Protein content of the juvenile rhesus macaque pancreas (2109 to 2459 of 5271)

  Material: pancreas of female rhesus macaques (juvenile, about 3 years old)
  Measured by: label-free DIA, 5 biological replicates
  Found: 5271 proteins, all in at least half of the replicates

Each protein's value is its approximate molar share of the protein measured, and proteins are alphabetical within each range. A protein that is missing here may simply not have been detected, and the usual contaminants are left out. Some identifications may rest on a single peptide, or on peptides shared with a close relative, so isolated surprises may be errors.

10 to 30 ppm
Id	Description
A0A1D5Q052	
A0A1D5Q0C7	
A0A1D5Q0R1	
A0A1D5Q131	
A0A1D5Q582	
A0A1D5Q5J0	
A0A1D5Q622	
A0A1D5Q6M9	
A0A1D5Q9P4	
A0A1D5QA12	
A0A1D5QAC7	
A0A1D5QBS2	
A0A1D5QD33	
A0A1D5QDP2	
A0A1D5QED4	
A0A1D5QG32	
A0A1D5QIY5	
A0A1D5QJG0	
A0A1D5QKQ0	
A0A1D5QLA4	
A0A1D5QNG0	
A0A1D5QS02	
A0A1D5QTR4	High mobility group protein B3
A0A1D5QUD4	
A0A1D5QUE7	
A0A1D5QV93	
A0A1D5QVT3	
A0A1D5QW16	
A0A1D5R120	
A0A1D5R143	
A0A1D5R394	Large ribosomal subunit protein bL27m
A0A1D5R3J1	
A0A1D5R4U3	
A0A1D5R519	
A0A1D5R5Z3	
A0A1D5R7A1	
A0A1D5RB13	
A0A1D5RDC1	
A0A1D5REH6	
A0A1D5RFP2	
A0A1D5RGV4	
A0A1D5RK89	
AASS	Alpha-aminoadipic semialdehyde synthase, mitochondrial
ABRAXAS2	Abraxas 2, BRISC complex subunit
ACAT2	Acetyl-CoA acetyltransferase 2
ACIN1	Apoptotic chromatin condensation inducer in the nucleus
ACSL1	Long-chain-fatty-acid--CoA ligase
ADAR	Double-stranded RNA-specific adenosine deaminase
AGRN	Agrin
AHSA1	Activator of 90 kDa heat shock protein ATPase homolog 1
ALCAM	CD166 antigen
ALG1	Chitobiosyldiphosphodolichol beta-mannosyltransferase
ALG13	UDP-N-acetylglucosamine transferase subunit ALG13
ALG9	Mannosyltransferase
ANK3	Ankyrin 3
AP2A2	AP-2 complex subunit alpha
APOC1B	Apolipoprotein C-I, basic form
APOD	Apolipoprotein D
ARFGAP1	ADP-ribosylation factor GTPase-activating protein 1
ARFGAP2	ADP-ribosylation factor GTPase-activating protein 2
ARHGDIB	Rho GDP dissociation inhibitor beta
ARHGEF2	Rho guanine nucleotide exchange factor 2
ARL6IP1	ARL6 interacting reticulophagy regulator 1
ASL	Argininosuccinate lyase
ATE1	Arginyl-tRNA--protein transferase 1
ATL3	Atlastin GTPase 3
ATP5MJ	ATP synthase membrane subunit j
ATP6V1C1	V-type proton ATPase subunit C
BOLA1	BolA-like protein 1
C1H1orf116	Chromosome 1 C1orf116 homolog
C1orf69	Putative transferase CAF17, mitochondrial
CACYBP	Calcyclin-binding protein
CBX1	Chromobox 1
CCAR1	Cell division cycle and apoptosis regulator protein 1
CCDC134	Coiled-coil domain containing 134
CCDC47	PAT complex subunit CCDC47
CD47	Leukocyte surface antigen CD47
CENPV	Centromere protein V
CFDP1	Craniofacial development protein 1
CFL2	Cofilin-2
CGN	Cingulin
CKM	Creatine kinase M-type
CLTCL1	Clathrin heavy chain
CMC1	COX assembly mitochondrial protein
CNOT1	CCR4-NOT transcription complex subunit 1
COG5	Conserved oligomeric Golgi complex subunit 5
COL6A6	Collagen type VI alpha 6 chain
COMMD2	COMM domain containing 2
COQ5	2-methoxy-6-polyprenyl-1,4-benzoquinol methylase, mitochondrial
COX16	Cytochrome c oxidase assembly protein COX16 homolog, mitochondrial
COX19	Cytochrome c oxidase assembly protein COX19
CPD	Carboxypeptidase D
CRBN	Protein cereblon
CRELD1	protein disulfide-isomerase
CSTF2T	Cleavage stimulation factor subunit 2 tau variant
CTNNBL1	Beta-catenin-like protein 1
CUL7	Large ribosomal subunit protein uL2m
CYGB	Cytoglobin
DCAF8	DDB1 and CUL4 associated factor 8
DGKA	Diacylglycerol kinase
DLG3	Discs large MAGUK scaffold protein 3
DNAJA1	DnaJ homolog subfamily A member 1
DNAJB4	DnaJ heat shock protein family (Hsp40) member B4
DPH5	diphthine methyl ester synthase
DPYD	Dihydropyrimidine dehydrogenase [NADP(+)]
ECPAS	Proteasome adapter and scaffold protein ECM29
EEA1	Early endosome antigen 1
EEF1AKMT1	EEF1A lysine methyltransferase 1
EGK_00298	Rho guanine nucleotide exchange factor 10-like protein
EGK_01080	UDENN domain-containing protein
EGK_01630	Transport and Golgi organization protein 1 homolog
EGK_02313	Double-stranded RNA-binding protein Staufen homolog 1
EGK_03043	ER lumen protein-retaining receptor
EGK_03077	E3 ubiquitin-protein ligase RBX1
EGK_05269	40S ribosomal protein S12
EGK_05339	Polyribonucleotide nucleotidyltransferase 1, mitochondrial
EGK_06146	Triokinase/FMN cyclase
EGK_07132	39S ribosomal protein L41, mitochondrial
EGK_07278	K Homology domain-containing protein
EGK_08045	Arachidonate 15-lipoxygenase
EGK_08732	Signal transducer and activator of transcription
EGK_08760	Amine oxidase
EGK_09503	Proteasome assembly chaperone 2
EGK_11564	Inter-alpha-trypsin inhibitor heavy chain 4
EGK_14023	Nicotinamide phosphoribosyltransferase
EGK_14674	Small ribosomal subunit protein mS40
EGK_15697	Ovarian zinc finger protein
EGK_16592	Beta-1,3-galactosyl-O-glycosyl-glycoprotein beta-1,6-N-acetylglucosaminyltransferase 4
EGK_17699	FIST C-domain domain-containing protein
EGK_18257	Cell cycle control protein
EGK_18699	Mitochondrial peptide methionine sulfoxide reductase
EGK_19345	Protein scribble homolog
EGK_19449	Enoyl-CoA hydratase domain-containing protein 3, mitochondrial
EGK_19771	DUF4605 domain-containing protein
EGK_20226	CD99 antigen
ENAH	Protein enabled homolog
ENO2	phosphopyruvate hydratase
ENOSF1	Mitochondrial enolase superfamily member 1
ENSA	Alpha-endosulfine
EPN1	Epsin 1
ETHE1	Persulfide dioxygenase ETHE1, mitochondrial
F6PV37	
F6RUW5	
F6T0Z6	
F6TZC2	
F6U0I9	
F6W4Z5	
F6WN61	
F6XMM3	
F6ZGS6	
F7AD80	
F7BS81	
F7CDQ0	
F7CDY6	
F7E6U0	
F7EFW1	Ectonucleoside triphosphate diphosphohydrolase 1
F7GQC3	
F7H0J5	
F7H3K9	
F7HS46	
FADD	FAS-associated death domain protein
FAM82A2	Regulator of microtubule dynamics protein 3
FECH	Ferrochelatase
FLAD1	FAD synthase
FN1	Fibronectin
FNBP1	Formin binding protein 1
FOCAD	Focadhesin
FRG1	Protein FRG1
FSCN1	Fascin
FUNDC2	FUN14 domain-containing protein 2
G6PC3	Glucose-6-phosphatase
GAA	Lysosomal alpha-glucosidase
GALNT2	Polypeptide N-acetylgalactosaminyltransferase
GBF1	Golgi-specific brefeldin A-resistance guanine nucleotide exchange factor 1
GCLC	Glutamate--cysteine ligase
GGA2	Golgi associated, gamma adaptin ear containing, ARF binding protein 2
GGCT	Gamma-glutamylcyclotransferase
GLB1	Beta-galactosidase
GLRX5	Glutaredoxin-related protein 5, mitochondrial
GNPDA1	Glucosamine-6-phosphate isomerase
GOSR1	Golgi SNAP receptor complex member 1
GTF2A1	Ral transcription factor IIA subunit 1
H9ENV5	
H9FPV3	
H9FSM7	
H9FUK7	
HCK	Tyrosine-protein kinase
HDGFL3	HDGF like 3
HEBP2	Heme-binding protein 2
HEXA	Beta-hexosaminidase
HNRNPA0	Heterogeneous nuclear ribonucleoprotein A0
HSP90AA1	Heat shock protein HSP 90-alpha isoform 2
HUWE1	E3 ubiquitin-protein ligase HUWE1
I2CY78	
IPO4	Importin 4
ISYNA1	Inositol-3-phosphate synthase 1
ITPA	Inosine triphosphate pyrophosphatase
KDF1	Keratinocyte differentiation factor 1
KLC4	Kinesin light chain
KLHDC4	Kelch domain containing 4
LAMA4	Laminin subunit alpha-4
LAMB2	Laminin subunit beta-2
LANCL2	LanC-like protein 2
LCMT1	Leucine carboxyl methyltransferase 1
LEMD3	Inner nuclear membrane protein Man1
LMAN2L	Lectin, mannose binding 2 like
LMCD1	LIM and cysteine-rich domains protein 1
LOC114669765	Sulfotransferase
LOC695047	Regulator of solute carriers 1
LOC706710	Large ribosomal subunit protein mL62
LOC715685	AFG3-like protein 1
LOC717946	U8 snoRNA-decapping enzyme
LRBA	Lipopolysaccharide-responsive and beige-like anchor protein
LRRC57	Leucine-rich repeat-containing protein 57
LRRFIP1	Leucine-rich repeat flightless-interacting protein 1 isoform 5
LSM6	U6 snRNA-associated Sm-like protein LSm6
LSS	Terpene cyclase/mutase family member
M6PR	Cation-dependent mannose-6-phosphate receptor
MAPRE3	Microtubule-associated protein RP/EB family member 3
MCAM	Cell surface glycoprotein MUC18
MCFD2	Multiple coagulation factor deficiency 2, ER cargo receptor complex subunit
MCTS1	Malignant T-cell-amplified sequence
MFN1	Mitofusin 1
MGAT4A	Alpha-1,3-mannosyl-glycoprotein 4-beta-N-acetylglucosaminyltransferase A
MIA3	Transport and Golgi organization protein 1 homolog
MKNK1	non-specific serine/threonine protein kinase
MPI	Mannose-6-phosphate isomerase
MRPL24	Large ribosomal subunit protein uL24m
MRPL38	Large ribosomal subunit protein mL38
MRPL39	Large ribosomal subunit protein mL39
MRPL50	Large ribosomal subunit protein mL50
MRPL54	Large ribosomal subunit protein mL54
MRPS11	Small ribosomal subunit protein uS11m
MRPS17	Small ribosomal subunit protein uS17m
MRPS24	Upregulator of cell proliferation
MRPS25	Small ribosomal subunit protein mS25
MRPS34	28S ribosomal protein S34, mitochondrial
MTA2	Metastasis associated 1 family member 2
MTCH1	Mitochondrial carrier homolog 1
MTPN	Myotrophin
MTX2	Metaxin-2
MYG1	MYG1 exonuclease
MYL9	Myosin light chain 9
MYO18A	Unconventional myosin-XVIIIa
NAGA	Alpha-galactosidase
NARS2	Asparaginyl-tRNA synthetase
NCK1	Cytoplasmic protein
NDUFB1	NADH dehydrogenase [ubiquinone] 1 beta subcomplex subunit 1
NFIB	Nuclear factor 1
NFIC	Nuclear factor 1
NLRC3	NLR family CARD domain containing 3
NRAS	small monomeric GTPase
NRDC	Nardilysin
NTPCR	Cancer-related nucleoside-triphosphatase
NUDT2	Bis(5'-nucleosyl)-tetraphosphatase [asymmetrical]
NUDT21	Cleavage and polyadenylation specificity factor subunit 5
NUP50	Nuclear pore complex protein Nup50
OARD1	ADP-ribose glycohydrolase OARD1
OGFOD3	2-oxoglutarate and iron-dependent oxygenase domain-containing protein 3
PCNA	DNA sliding clamp PCNA
PCNP	PEST proteolytic signal-containing nuclear protein
PCYT1A	choline-phosphate cytidylyltransferase
PELO	Protein pelota homolog
PFDN1	Prefoldin subunit 1
PFDN2	Prefoldin subunit 2
PFKFB2	6-phosphofructo-2-kinase/fructose-2,6-bisphosphatase 2
PFKL	ATP-dependent 6-phosphofructokinase
PHPT1	14 kDa phosphohistidine phosphatase
PHYHD1	Phytanoyl-CoA dioxygenase domain-containing protein 1
PLAA	Phospholipase A-2-activating protein
PLEKHA7	Pleckstrin homology domain-containing family A member 7
PLPP3	Phospholipid phosphatase 3
PLSCR4	Phospholipid scramblase
PNN	Pinin
PON2	Paraoxonase
PPIL1	Peptidyl-prolyl cis-trans isomerase
PPM1B	Protein phosphatase 1B
PPP1R1B	Protein phosphatase 1 regulatory subunit 1B
PRKAA1	5'-AMP-activated protein kinase catalytic subunit alpha-1
PRPF31	U4/U6 small nuclear ribonucleoprotein Prp31
PRPF6	Pre-mRNA-processing factor 6
PRPSAP1	Phosphoribosyl pyrophosphate synthase-associated protein 1
PSIP1	PC4 and SFRS1-interacting protein
PSMB3	Proteasome subunit beta
RAB10	small monomeric GTPase
RAB1A	RAB1A, member RAS onco family
RAB3GAP2	RAB3 GTPase activating non-catalytic protein subunit 2
RALA	small monomeric GTPase
RBM45	RNA-binding protein 45
RFC2	Replication factor C subunit 2
RHOG	Rho-related GTP-binding protein RhoG
RILPL1	RILP-like protein 1
RNF114	E3 ubiquitin-protein ligase RNF114
RPS6KA2	Ribosomal protein S6 kinase
SAE1	SUMO-activating enzyme subunit 1
SAT2	Spermidine/spermine N1-acetyltransferase family member 2
SCG3	Secretogranin-3
SCYL1	N-terminal kinase-like protein
SEC24B	SEC24 homolog B, COPII coat complex component
SEPTIN8	Septin
SERPINC1	Antithrombin-III
SLC35E1	Solute carrier family 35 member E1
SLC38A10	Solute carrier family 38 member 10
SLC43A1	Solute carrier family 43 member 1
SNRNP200	U5 small nuclear ribonucleoprotein 200 kDa helicase
SORBS3	Vinexin
SPTBN2	Spectrin beta chain
SRR	Serine racemase
SRSF4	Serine and arginine rich splicing factor 4
SRSF9	Serine/arginine-rich splicing factor 9
STRIP1	Striatin-interacting protein 1
STX4	Syntaxin-4
TGM2	Protein-glutamine gamma-glutamyltransferase 2
THOP1	Thimet oligopeptidase
TIMM22	Mitochondrial import inner membrane translocase subunit TIM22
TIMM44	Mitochondrial import inner membrane translocase subunit TIM44
TJP1	Zona occludens protein 1
TLN2	Talin 2
TM7SF2	Delta(14)-sterol reductase TM7SF2
TMEM245	Transmembrane protein 245
TOMM5	Mitochondrial import receptor subunit TOM5 homolog isoform 1
TRAPPC3	Trafficking protein particle complex subunit
TRAPPC8	Trafficking protein particle complex subunit 8
TRIOBP	TRIO and F-actin binding protein
TRIP11	Thyroid hormone receptor interactor 11
TRMT10C	tRNA methyltransferase 10 homolog C
TRNT1	CCA tRNA nucleotidyltransferase 1, mitochondrial
TSG101	Tumor susceptibility 101
TTLL12	Tubulin--tyrosine ligase-like protein 12
TUBA8	Tubulin alpha chain
TXN2	Thioredoxin, mitochondrial
UBA6	Ubiquitin-like modifier-activating enzyme 6
UBAP2L	Ubiquitin associated protein 2 like
UBE2F	Ubiquitin conjugating enzyme E2 F (putative)
UBE2O	(E3-independent) E2 ubiquitin-conjugating enzyme
UBE2Z	Ubiquitin-conjugating enzyme E2 Z
UBFD1	Ubiquitin domain-containing protein UBFD1
UBR4	Ubiquitin protein ligase E3 component n-recognin 4
UBXN4	UBX domain-containing protein 4
USE1	Vesicle transport protein USE1
VPS24	Charged multivesicular body protein 3 isoform 1
VPS26C	Vacuolar protein sorting-associated protein 26C
VPS4B	vesicle-fusing ATPase
VPS51	Vacuolar protein sorting-associated protein 51 homolog
VRK1	Serine/threonine-protein kinase VRK1
WASF3	Wiskott-Aldrich syndrome protein family member
WASHC4	WASH complex subunit 4
XPOT	Exportin-T
ZC3H15	Zinc finger CCCH domain-containing protein 15
ZC3HAV1	Zinc finger CCCH-type antiviral protein 1 isoform 1
ZYX	Zyxin